**CLTRN – Collectrin, Homo sapiens**

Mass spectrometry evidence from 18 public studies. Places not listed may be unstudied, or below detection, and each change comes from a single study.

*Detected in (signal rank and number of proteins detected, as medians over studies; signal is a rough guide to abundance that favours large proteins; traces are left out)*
• urine — #810 of 2100 (4 studies, 570 to 1200)
• kidney — #1600 of 3200 (3 studies, 940 to 1700)
• kidney cortex — #2300 of 4600 (2 studies, 1600 to 2900)
• kidney tubulointerstitium — #3200 of 6800 (1 study)
• iPSC-derived retinal pigment epithelium — #4000 of 7600 (1 study)
• retinal pigment epithelium — #4800 of 7100 (1 study)

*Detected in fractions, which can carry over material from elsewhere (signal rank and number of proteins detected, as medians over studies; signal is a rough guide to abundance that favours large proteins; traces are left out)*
• urine, extracellular vesicles — #430 of 2200 (2 studies, 320 to 540)
• retinal pigment epithelium, mitochondria-enriched fraction — #1100 of 4100 (1 study)

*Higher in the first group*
• human Calu-3 lung adenocarcinoma cells; ancestral SARS-CoV-2 (3 days) vs UV-inactivated ancestral virus: 3.6× (n=3)
• human Calu-3 lung adenocarcinoma cells; ancestral SARS-CoV-2 (3 days) vs not infected: 3.7× (n=3)
• human Calu-3 lung adenocarcinoma cells; alpha variant SARS-CoV-2 (3 days) vs not infected: 3.5× (n=3)
• human Calu-3 lung adenocarcinoma cells; alpha variant SARS-CoV-2 (7 days) vs not infected: 1.4× (n=3)
• human HCC827 lung adenocarcinoma cells; gefitinib-resistant HCC827/GR vs parental HCC827: quantified only in GR resistant (n=3)

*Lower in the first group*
• adjacent non-tumour kidney tissue from patients with chromophobe renal cell carcinoma; chromophobe renal cell carcinoma tumour vs adjacent healthy kidney tissue: quantified only in healthy kidney (n=10)
• human NCI-H1944 lung adenocarcinoma cells; IFN-γ (48 h) vs no IFN-γ, both with negative control siRNA: 1.6× (n=3)
• human NCI-H1944 lung adenocarcinoma cells; IFN-γ (24 h) vs no IFN-γ, both with PTP4A1 siRNA: 1.5× (n=3)
• human NCI-H1944 lung adenocarcinoma cells; IFN-γ (48 h) vs no IFN-γ, both with PTP4A1 siRNA: 1.5× (n=3)
• human induced pluripotent stem cell-derived retinal pigment epithelium monolayers; 12 h after enzymatic dissociation vs undissociated monolayer: 2.3× (n=3)
• human induced pluripotent stem cell-derived retinal pigment epithelium monolayers; 48 h after enzymatic dissociation vs undissociated monolayer: 3× (n=3)